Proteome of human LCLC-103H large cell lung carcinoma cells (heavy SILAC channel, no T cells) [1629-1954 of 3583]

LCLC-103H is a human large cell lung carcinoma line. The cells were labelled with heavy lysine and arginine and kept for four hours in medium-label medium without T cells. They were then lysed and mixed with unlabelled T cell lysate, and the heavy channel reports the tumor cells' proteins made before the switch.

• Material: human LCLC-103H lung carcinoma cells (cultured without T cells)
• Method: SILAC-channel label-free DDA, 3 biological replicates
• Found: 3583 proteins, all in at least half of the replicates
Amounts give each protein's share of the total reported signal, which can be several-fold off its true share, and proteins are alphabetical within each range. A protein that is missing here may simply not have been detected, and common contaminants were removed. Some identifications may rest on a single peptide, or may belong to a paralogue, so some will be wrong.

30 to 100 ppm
• ABHD10 [Q9NUJ1]
• ACADM [P11310]
• ACBD5 [Q5T8D3]
• ACO1 [P21399]
• ACOT13 [Q9NPJ3]
• ADAR [P55265]
• ADPRS [Q9NX46]
• ADRM1 [Q16186]
• AGFG1 [P52594]
• AK1 [P00568]
• ALDH6A1 [Q02252]
• APEH [P13798]
• ARF6 [P62330]
• ARHGAP17 [Q68EM7]
• ARSA [P15289]
• ATAD3B [Q5T9A4]
• ATG5 [Q9H1Y0]
• ATL2 [Q8NHH9]
• ATP2B4 [P23634]
• ATP2C1 [P98194]
• ATP5MF-PTCD1 [G3V325]
• ATP5MK [Q96IX5]
• BCAM [P50895]
• BLM [P54132]
• BLMH [Q13867]
• BOP1 [Q14137]
• BYSL [Q13895]
• CBFB [Q13951]
• CBX5 [P45973]
• CCDC12 [Q8WUD4]
• CCDC9B [Q6ZUT6]
• CCS [O14618]
• CD55 [P08174]
• CD63 [P08962]
• CD99 [P14209]
• CEBPZ [Q03701]
• CFL2 [Q9Y281]
• CHCHD2/CHCHD2P9 [Q9Y6H1]
• CHCHD6 [Q9BRQ6]
• CHD4 [Q14839]
• CIAO2B [Q9Y3D0]
• CLIP1 [P30622]
• CLPP [Q16740]
• CLPTM1L [Q96KA5]
• CNP [P09543]
• COL7A1 [Q02388]
• COMMD3 [Q9UBI1]
• COMMD9 [Q9P000]
• COPS3 [Q9UNS2]
• COPS5 [Q92905]
• COPS6 [Q7L5N1]
• COX6C [P09669]
• COX7C [P15954]
• CPSF1 [Q10570]
• CPSF7 [Q8N684]
• CREB1 [P16220]
• CREG1 [O75629]
• CRELD1 [Q96HD1]
• CSNK2A1/CSNK2A3 [P68400]
• CSTF1 [Q05048]
• CSTF3 [Q12996]
• CTAG1A [P78358]
• CTSL [P07711]
• CWC15 [Q9P013]
• CYFIP2 [Q96F07]
• DAD1 [P61803]
• DAG1 [Q14118]
• DARS2 [Q6PI48]
• DBT [P11182]
• DCTPP1 [Q9H773]
• DDX47 [Q9H0S4]
• DNTTIP2 [Q5QJE6]
• DYNC1LI2 [O43237]
• DYNLL1 [P63167]
• EMG1 [Q92979]
• ETV6 [P41212]
• FABP5 [Q01469]
• FAHD2A/FAHD2B [Q96GK7]
• FAM107B [Q9H098]
• FMNL1 [O95466]
• FOXK1 [P85037]
• G3BP2 [Q9UN86]
• GADD45GIP1 [Q8TAE8]
• GAGE2D/GAGE2A/GAGE2E/… [Q9UEU5]
• GALK1 [P51570]
• GALNT2 [Q10471]
• GAPVD1 [Q14C86]
• GET3 [O43681]
• GFPT2 [O94808]
• GFUS [Q13630]
• GGA1 [Q9UJY5]
• GGCT [O75223]
• GIGYF2 [Q6Y7W6]
• GMFB [P60983]
• GNL3 [Q9BVP2]
• GOPC [Q9HD26]
• GPKOW [Q92917]
• GPX1 [P07203]
• GPX8 [Q8TED1]
• GRWD1 [Q9BQ67]
• GSN [P06396]
• GSS [P48637]
• GSTM2 [P28161]
• H1-10 [Q92522]
• HACD3 [Q9P035]
• HDAC2 [Q92769]
• HEBP1 [Q9NRV9]
• HERC4 [Q5GLZ8]
• HIP1R [O75146]
• HMGN4 [O00479]
• HNRNPUL2 [Q1KMD3]
• HP1BP3 [Q5SSJ5]
• HSBP1 [O75506]
• HSPBP1 [Q9NZL4]
• IFI30 [P13284]
• IFIT3 [O14879]
• IFITM3 [Q01628]
• IL18 [Q14116]
• IMPA1 [P29218]
• INF2 [Q27J81]
• IPO4 [Q8TEX9]
• ISCU [Q9H1K1]
• ISOC2 [Q96AB3]
• IVD [P26440]
• KLC3 [Q6P597]
• KPNA3 [O00505]
• LAMC2 [Q13753]
• LEO1 [Q8WVC0]
• LRRFIP2 [Q9Y608]
• LSM3 [P62310]
• LSM5 [Q9Y4Y9]
• LYRM7 [Q5U5X0]
• LZIC [Q8WZA0]
• LZTFL1 [Q9NQ48]
• MACROD1 [Q9BQ69]
• MAD1L1 [Q9Y6D9]
• MAGOHB [Q96A72]
• MAOB [P27338]
• MCCC2 [Q9HCC0]
• MESD [Q14696]
• MICB [Q29980]
• MMUT [P22033]
• MOGS [Q13724]
• MPRIP [Q6WCQ1]
• MRPL1 [Q9BYD6]
• MRPL40 [Q9NQ50]
• MRPL43 [Q8N983]
• MRPL44 [Q9H9J2]
• MRPL58 [Q14197]
• MRPS16 [Q9Y3D3]
• MRPS18B [Q9Y676]
• MRPS25 [P82663]
• MRPS27 [Q92552]
• MRRF [Q96E11]
• MRTO4 [Q9UKD2]
• MSH6 [P52701]
• MTAP [Q13126]
• MVD [P53602]
• MYCBP [Q99417]
• MYLK [Q15746]
• NAE1 [Q13564]
• NAPA [P54920]
• NAT10 [Q9H0A0]
• NCKAP1 [Q9Y2A7]
• NCSTN [Q92542]
• NDUFA10 [O95299]
• NDUFA7 [O95182]
• NDUFB7 [P17568]
• NDUFB9 [Q9Y6M9]
• NDUFS2 [O75306]
• NDUFS3 [O75489]
• NDUFS4 [O43181]
• NECTIN2 [Q92692]
• NELFE [P18615]
• NFU1 [Q9UMS0]
• NIFK [Q9BYG3]
• NIPSNAP1 [Q9BPW8]
• NMI [Q13287]
• NOLC1 [Q14978]
• NPTN [Q9Y639]
• NQO2 [P16083]
• NT5DC1 [Q5TFE4]
• NTMT1 [Q9BV86]
• NUDT21 [O43809]
• NUP160 [Q12769]
• NUP214 [P35658]
• NUP35 [Q8NFH5]
• OCLN [Q16625]
• OPA1 [O60313]
• OSTF1 [Q92882]
• PABPC4 [Q13310]
• PAF1 [Q8N7H5]
• PARVA [Q9NVD7]
• PAXX [Q9BUH6]
• PCDH12 [Q9NPG4]
• PCYT1A [P49585]
• PDCD10 [Q9BUL8]
• PDHX [O00330]
• PDLIM3 [Q53GG5]
• PEF1 [Q9UBV8]
• PELP1 [Q8IZL8]
• PES1 [O00541]
• PEX14 [O75381]
• PFDN4 [Q9NQP4]
• PFN2 [P35080]
• PGM5 [Q15124]
• PHAX [Q9H814]
• PI4K2A [Q9BTU6]
• PLBD2 [Q8NHP8]
• PLRG1 [O43660]
• PLS1 [Q14651]
• PNPLA6 [Q8IY17]
• PNPO [Q9NVS9]
• POLE3 [Q9NRF9]
• POLR2B [P30876]
• POLR2H [P52434]
• PON2 [Q15165]
• PPIH [O43447]
• PPP1R2/PPP1R2B [P41236]
• PPP2R5D [Q14738]
• PRKAR2A [P13861]
• PRKCA [P17252]
• PRKRA [O75569]
• PRMT5 [O14744]
• PRPF4 [O43172]
• PSIP1 [O75475]
• PSMB5 [P28074]
• PSMB6 [P28072]
• PSMB7 [Q99436]
• PSPC1 [Q8WXF1]
• PTBP3 [O95758]
• PTCD3 [Q96EY7]
• PTGES2 [Q9H7Z7]
• PUM3 [Q15397]
• PURA [Q00577]
• PURB [Q96QR8]
• PYHIN1 [Q6K0P9]
• RAB11FIP1 [Q6WKZ4]
• RAB18 [Q9NP72]
• RAD21 [O60216]
• RAP1A [P62834]
• RBM17 [Q96I25]
• RFC4 [P35249]
• RHOT2 [Q8IXI1]
• RING1 [Q06587]
• RMDN1 [Q96DB5]
• RO60 [P10155]
• RPA1 [P27694]
• RPA2 [P15927]
• RPF2 [Q9H7B2]
• RPL34 [P49207]
• RPL37A [P61513]
• RPL39P5/RPL39 [Q59GN2]
• RPS27L [Q71UM5]
• RRP1 [P56182]
• RRP15 [Q9Y3B9]
• SART3 [Q15020]
• SBDS [Q9Y3A5]
• SCAMP2 [O15127]
• SCO1 [O75880]
• SCPEP1 [Q9HB40]
• SDCBP [O00560]
• SEC16A [O15027]
• SEL1L [Q9UBV2]
• SEPTIN10 [Q9P0V9]
• SEPTIN6 [Q14141]
• SEPTIN8 [Q92599]
• SERPINB1 [P30740]
• SFXN3 [Q9BWM7]
• SKIC8 [Q9GZS3]
• SLC16A3 [O15427]
• SLC1A3 [P43003]
• SLC30A7 [Q8NEW0]
• SMARCA5 [O60264]
• SMARCE1 [Q969G3]
• SNRPB2 [P08579]
• SNX2 [O60749]
• SPATS2L [Q9NUQ6]
• SPECC1 [Q5M775]
• SPECC1L [Q69YQ0]
• SRP19 [P09132]
• STIM1 [Q13586]
• STT3B [Q8TCJ2]
• SUPT5H [O00267]
• SWAP70 [Q9UH65]
• SYNE1 [Q8NF91]
• TAGLN [Q01995]
• THOC7 [Q6I9Y2]
• TIMM10 [P62072]
• TIPRL [O75663]
• TJAP1 [Q5JTD0]
• TMED1 [Q13445]
• TMEM109 [Q9BVC6]
• TMEM165 [Q9HC07]
• TMEM33 [P57088]
• TMX3 [Q96JJ7]
• TNPO3 [Q9Y5L0]
• TOP1 [P11387]
• TPP2 [P29144]
• TRIP11 [Q15643]
• TSFM [P43897]
• TSN [Q15631]
• UAP1 [Q16222]
• UBE2V1 [Q13404]
• UBQLN4 [Q9NRR5]
• UFC1 [Q9Y3C8]
• UFD1 [Q92890]
• UMPS [P11172]
• UQCR10 [Q9UDW1]
• USP11 [P51784]
• USP39 [Q53GS9]
• VAMP7 [P51809]
• VPS29 [Q9UBQ0]
• WASF2 [Q9Y6W5]
• WDR18 [Q9BV38]
• WDR3 [Q9UNX4]
• WDR36 [Q8NI36]
• WDR55 [Q9H6Y2]
• XPOT [O43592]
• YARS2 [Q9Y2Z4]
• YTHDF3 [Q7Z739]
• YWHAH [Q04917]
• ZC3H18 [Q86VM9]
• ZCCHC8 [Q6NZY4]
• ZNF207 [O43670]
• ZNRD2 [O60232]